Title: Vacuolar sorting protein 39 (VPS39), Arabidopsis thaliana

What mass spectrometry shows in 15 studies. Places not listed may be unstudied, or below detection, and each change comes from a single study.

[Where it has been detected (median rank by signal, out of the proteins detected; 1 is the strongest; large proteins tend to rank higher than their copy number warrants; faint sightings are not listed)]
root: no. 2300 of 6600 (5 studies, 1900 to 3400)
seedling: no. 2200 of 5400 (4 studies, 2000 to 3600)
whole plant: no. 4100 of 7400 (2 studies, 2300 to 6000)
seed: no. 4800 of 7800 (1 study)

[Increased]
Arabidopsis thaliana Col-0 plants | nitrogen starvation vs control with nitrogen | 1.6-fold (n=4)

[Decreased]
seeds of Arabidopsis thaliana accession Cvi-0 vs seeds of Arabidopsis thaliana accession Col-0 | Cvi-0 vs Col-0, imbibed seeds, monosomal fraction | 2.1-fold (n=3)
whole seedlings of Arabidopsis thaliana Col-0 grown 3 days in the dark | 72 h white light vs 0 h (etiolated) | 7-fold (n=3)
whole seedlings of Arabidopsis thaliana Col-0 grown 3 days in the dark | 96 h white light vs 0 h (etiolated) | 2.9-fold (n=3)